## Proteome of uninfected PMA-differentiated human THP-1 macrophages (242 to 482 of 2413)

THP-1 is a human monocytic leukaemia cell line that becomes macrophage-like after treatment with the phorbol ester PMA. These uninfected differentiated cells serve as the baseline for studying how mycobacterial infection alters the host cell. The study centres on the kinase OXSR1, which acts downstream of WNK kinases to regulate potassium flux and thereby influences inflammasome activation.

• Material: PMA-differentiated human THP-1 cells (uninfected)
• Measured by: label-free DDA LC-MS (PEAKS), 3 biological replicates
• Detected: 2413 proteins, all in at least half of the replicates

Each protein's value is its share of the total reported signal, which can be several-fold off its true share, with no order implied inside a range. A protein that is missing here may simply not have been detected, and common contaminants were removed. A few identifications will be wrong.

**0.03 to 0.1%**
AARS1 (Alanine--tRNA ligase, cytoplasmic); ACADM (Medium-chain specific acyl-CoA dehydrogenase, mitochondrial); ACADVL (Very long-chain specific acyl-CoA dehydrogenase, mitochondrial); ACAT1 (Acetyl-CoA acetyltransferase, mitochondrial); ACO2 (Aconitate hydratase, mitochondrial); ADAR (Double-stranded RNA-specific adenosine deaminase); AHCY (Adenosylhomocysteinase); AHSA1 (Activator of 90 kDa heat shock protein ATPase homolog 1); AK2 (Adenylate kinase 2, mitochondrial); ALCAM (CD166 antigen); ALDOC (Fructose-bisphosphate aldolase C); ANP32A (Acidic leucine-rich nuclear phosphoprotein 32 family member A); ANP32E (Acidic leucine-rich nuclear phosphoprotein 32 family member E); APEX1 (DNA repair nuclease/redox regulator APEX1); APRT (Adenine phosphoribosyltransferase); ARPC4 (Actin-related protein 2/3 complex subunit 4); ARPC5 (Actin-related protein 2/3 complex subunit 5); ASS1 (Argininosuccinate synthase); ATIC (Bifunctional purine biosynthesis protein ATIC); ATP2A2 (Sarcoplasmic/endoplasmic reticulum calcium ATPase 2).
ATP5PO (ATP synthase peripheral stalk subunit OSCP, mitochondrial); ATP6V1A (V-type proton ATPase catalytic subunit A); B2M (Beta-2-microglobulin); BANF1 (Barrier-to-autointegration factor); BCAP31 (B-cell receptor-associated protein 31); BSG (Basigin); CAMK1 (Calcium/calmodulin-dependent protein kinase type 1); CAT (Catalase); CDC37 (Hsp90 co-chaperone Cdc37); CDV3 (Protein CDV3 homolog); CHI3L1 (Chitinase-3-like protein 1); COMT (Catechol O-methyltransferase); COPA (Coatomer subunit alpha); COPB1 (Coatomer subunit beta); COPB2 (Coatomer subunit beta'); COPG1 (Coatomer subunit gamma-1); CORO1C (Coronin-1C); COTL1 (Coactosin-like protein); COX4I1 (Cytochrome c oxidase subunit 4 isoform 1, mitochondrial); COX5A (Cytochrome c oxidase subunit 5A, mitochondrial).
COX5B (Cytochrome c oxidase subunit 5B, mitochondrial); CS (Citrate synthase, mitochondrial); CTPS1 (CTP synthase 1); CTSB (Cathepsin B); CTSD (Cathepsin D); CYB5R3 (NADH-cytochrome b5 reductase 3); CYC1 (Cytochrome c1, heme protein, mitochondrial); CYRIB (CYFIP-related Rac1 interactor B); DARS1 (Aspartate--tRNA ligase, cytoplasmic); DDOST (Dolichyl-diphosphooligosaccharide--protein glycosyltransferase 48 kDa subunit); DDX17 (Probable ATP-dependent RNA helicase DDX17); DDX5 (Probable ATP-dependent RNA helicase DDX5); DECR1 (2,4-dienoyl-CoA reductase [(3E)-enoyl-CoA-producing], mitochondrial); DIAPH1 (Protein diaphanous homolog 1); DLD (Dihydrolipoyl dehydrogenase, mitochondrial); EFHD2 (EF-hand domain-containing protein D2); EIF2S1 (Eukaryotic translation initiation factor 2 subunit 1); EIF2S3 (Eukaryotic translation initiation factor 2 subunit 3); EIF3A (Eukaryotic translation initiation factor 3 subunit A); EIF3C (Eukaryotic translation initiation factor 3 subunit C).
EIF4G1 (Eukaryotic translation initiation factor 4 gamma 1); EIF4H (Eukaryotic translation initiation factor 4H); ERP44 (Endoplasmic reticulum resident protein 44); ESYT1 (Extended synaptotagmin-1); EZR (Ezrin); FCER1G (High affinity immunoglobulin epsilon receptor subunit gamma); FDPS (Farnesyl pyrophosphate synthase); FH (Fumarate hydratase, mitochondrial); FUBP1 (Far upstream element-binding protein 1); G3BP1 (Ras GTPase-activating protein-binding protein 1); G6PD (Glucose-6-phosphate 1-dehydrogenase); GARS1 (Glycine--tRNA ligase); GLUD1 (Glutamate dehydrogenase 1, mitochondrial); GPX1 (Glutathione peroxidase 1); GSTO1 (Glutathione S-transferase omega-1); H2AZ1 (Histone H2A.Z); HADHB (Trifunctional enzyme subunit beta, mitochondrial); HCLS1 (Hematopoietic lineage cell-specific protein); HINT1 (Adenosine 5'-monophosphoramidase HINT1); HLA-A (HLA class I histocompatibility antigen, A alpha chain).
HLA-B (HLA class I histocompatibility antigen, B alpha chain); HM13 (Signal peptide peptidase); HMGB2 (High mobility group protein B2); HNRNPDL (Heterogeneous nuclear ribonucleoprotein D-like); HNRNPF (Heterogeneous nuclear ribonucleoprotein F); HNRNPH1 (Heterogeneous nuclear ribonucleoprotein H); HNRNPR (Heterogeneous nuclear ribonucleoprotein R); HPCAL1 (Hippocalcin-like protein 1); HSD17B4 (Peroxisomal multifunctional enzyme type 2); HSPA1A (Heat shock 70 kDa protein 1A); HSPA2 (Heat shock-related 70 kDa protein 2); HSPH1 (Heat shock protein 105 kDa); IARS1 (Isoleucine--tRNA ligase, cytoplasmic); IFIT3 (Interferon-induced protein with tetratricopeptide repeats 3); ILF2 (Interleukin enhancer-binding factor 2); IMMT (MICOS complex subunit MIC60); IMPDH2 (Inosine-5'-monophosphate dehydrogenase 2); INPP5D (Phosphatidylinositol 3,4,5-trisphosphate 5-phosphatase 1); IRAG2 (Inositol 1,4,5-triphosphate receptor associated 2); ISG15 (Ubiquitin-like protein ISG15).
ITGB1 (Integrin beta-1); KHDRBS1 (KH domain-containing, RNA-binding, signal transduction-associated protein 1); KIF5B (Kinesin-1 heavy chain); LASP1 (LIM and SH3 domain protein 1); LRPPRC (Leucine-rich PPR motif-containing protein, mitochondrial); LRRC59 (Leucine-rich repeat-containing protein 59); LRRFIP1 (Leucine-rich repeat flightless-interacting protein 1); MAN2B1 (Lysosomal alpha-mannosidase); MANF (Mesencephalic astrocyte-derived neurotrophic factor); MAPRE1 (Microtubule-associated protein RP/EB family member 1); MATR3 (Matrin-3); MTDH (Protein LYRIC); MTHFD1 (C-1-tetrahydrofolate synthase, cytoplasmic); MTPN (Myotrophin); MYL12A (Myosin regulatory light chain 12A); NACA (Nascent polypeptide-associated complex subunit alpha, muscle-specific form); NAP1L1 (Nucleosome assembly protein 1-like 1); NARS1 (Asparagine--tRNA ligase, cytoplasmic); NASP (Nuclear autoantigenic sperm protein); NIBAN2 (Protein Niban 2).
NME1 (Nucleoside diphosphate kinase A); NME2 (Nucleoside diphosphate kinase B); NNT (NAD(P) transhydrogenase, mitochondrial); NONO (Non-POU domain-containing octamer-binding protein); NSF (Vesicle-fusing ATPase); NUTF2 (Nuclear transport factor 2); OAS3 (2'-5'-oligoadenylate synthase 3); OLA1 (Obg-like ATPase 1); PA2G4 (Proliferation-associated protein 2G4); PABPC1 (Polyadenylate-binding protein 1); PABPC4 (Polyadenylate-binding protein 4); PACSIN2 (Protein kinase C and casein kinase substrate in neurons protein 2); PAK2 (Serine/threonine-protein kinase PAK 2); PCBP2 (Poly(rC)-binding protein 2); PDCD6IP (Programmed cell death 6-interacting protein); PDLIM1 (PDZ and LIM domain protein 1); PEBP1 (Phosphatidylethanolamine-binding protein 1); PECAM1 (Platelet endothelial cell adhesion molecule); PFKP (ATP-dependent 6-phosphofructokinase, platelet type); PGM2 (Phosphopentomutase).
PHB1 (Prohibitin 1); PHB2 (Prohibitin-2); PPA1 (Inorganic pyrophosphatase); PRDX2 (Peroxiredoxin-2); PRDX5 (Peroxiredoxin-5, mitochondrial); PRKCSH (Glucosidase 2 subunit beta); PSMA1 (Proteasome subunit alpha type-1); PSMA7 (Proteasome subunit alpha type-7); PSMB1 (Proteasome subunit beta type-1); PSMC1 (26S proteasome regulatory subunit 4); PSMC2 (26S proteasome regulatory subunit 7); PSMC3 (26S proteasome regulatory subunit 6A); PSMC6 (26S proteasome regulatory subunit 10B); PSMD11 (26S proteasome non-ATPase regulatory subunit 11); PSMD2 (26S proteasome non-ATPase regulatory subunit 2); PTGES3 (Prostaglandin E synthase 3); PTGS1 (Prostaglandin G/H synthase 1); PTMA (Prothymosin alpha); PTPRC (Receptor-type tyrosine-protein phosphatase C); PYCARD (Apoptosis-associated speck-like protein containing a CARD).
RAB14 (Ras-related protein Rab-14); RAB5C (Ras-related protein Rab-5C); RAB7A (Ras-related protein Rab-7a); RARS1 (Arginine--tRNA ligase, cytoplasmic); RBBP4 (Histone-binding protein RBBP4); RPL10 (Large ribosomal subunit protein uL16); RPL11 (Large ribosomal subunit protein uL5); RPL13A (Large ribosomal subunit protein uL13); RPL14 (Large ribosomal subunit protein eL14); RPL15 (Large ribosomal subunit protein eL15); RPL18A (Large ribosomal subunit protein eL20); RPL19 (Large ribosomal subunit protein eL19); RPL22 (Large ribosomal subunit protein eL22); RPL23 (Large ribosomal subunit protein uL14); RPL24 (Large ribosomal subunit protein eL24); RPL27 (Large ribosomal subunit protein eL27); RPL27A (Large ribosomal subunit protein uL15); RPL29 (Large ribosomal subunit protein eL29); RPL31 (Large ribosomal subunit protein eL31); RPL35 (Large ribosomal subunit protein uL29).
RPL36 (Large ribosomal subunit protein eL36); RPL38 (Large ribosomal subunit protein eL38); RPL9 (Large ribosomal subunit protein uL6); RPN2 (Dolichyl-diphosphooligosaccharide--protein glycosyltransferase subunit 2); RPS13 (Small ribosomal subunit protein uS15); RPS15 (Small ribosomal subunit protein uS19); RPS15A (Small ribosomal subunit protein uS8); RPS16 (Small ribosomal subunit protein uS9); RPS27 (Small ribosomal subunit protein eS27); RPS28 (Small ribosomal subunit protein eS28); RPS4X (Small ribosomal subunit protein eS4, X isoform); RPS6 (Small ribosomal subunit protein eS6); RPS7 (Small ribosomal subunit protein eS7); S100A10 (Protein S100-A10); SCP2 (Sterol carrier protein 2); SERPINB1 (Leukocyte elastase inhibitor); SF3B1 (Splicing factor 3B subunit 1); SH3BGRL (Adapter SH3BGRL); SHMT2 (Serine hydroxymethyltransferase, mitochondrial); SLC25A3 (Solute carrier family 25 member 3).
SLC25A5 (ADP/ATP translocase 2); SLC3A2 (Amino acid transporter heavy chain SLC3A2); SNRPD2 (Small nuclear ribonucleoprotein Sm D2); SOD1 (Superoxide dismutase [Cu-Zn]); SRRM2 (Serine/arginine repetitive matrix protein 2); SRSF1 (Serine/arginine-rich splicing factor 1); SRSF3 (Serine/arginine-rich splicing factor 3); SSR1 (Translocon-associated protein subunit alpha); ST13 (Hsc70-interacting protein); STK10 (Serine/threonine-protein kinase 10); STMN1 (Stathmin); TARS1 (Threonine--tRNA ligase 1, cytoplasmic); TBCA (Tubulin-specific chaperone A); TPP1 (Tripeptidyl-peptidase 1); TRIM28 (Transcription intermediary factor 1-beta); TXNDC12 (Thioredoxin domain-containing protein 12); TXNDC5 (Thioredoxin domain-containing protein 5); UBAP2L (Ubiquitin-associated protein 2-like); UBE2N (Ubiquitin-conjugating enzyme E2 N); UQCRC2 (Cytochrome b-c1 complex subunit 2, mitochondrial).
USO1 (General vesicular transport factor p115); VAPA (Vesicle-associated membrane protein-associated protein A); VDAC1 (Non-selective voltage-gated ion channel VDAC1); VDAC2 (Non-selective voltage-gated ion channel VDAC2); XPO1 (Exportin-1); YWHAG (14-3-3 protein gamma).

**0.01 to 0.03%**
ARHGEF2 (Rho guanine nucleotide exchange factor 2); ATP5PD (ATP synthase peripheral stalk subunit d, mitochondrial); CALU (Calumenin); CNN2 (Calponin-2); DBN1 (Drebrin); DDX39B (Spliceosome RNA helicase DDX39B); HNRNPUL1 (Heterogeneous nuclear ribonucleoprotein U-like protein 1); MYO6 (Unconventional myosin-VI); PFDN2 (Prefoldin subunit 2); PPP6R3 (Serine/threonine-protein phosphatase 6 regulatory subunit 3); PSMD1 (26S proteasome non-ATPase regulatory subunit 1); QARS1 (Glutamine--tRNA ligase); SEC22B (Vesicle-trafficking protein SEC22b); SNX3 (Sorting nexin-3); VPS35 (Vacuolar protein sorting-associated protein 35).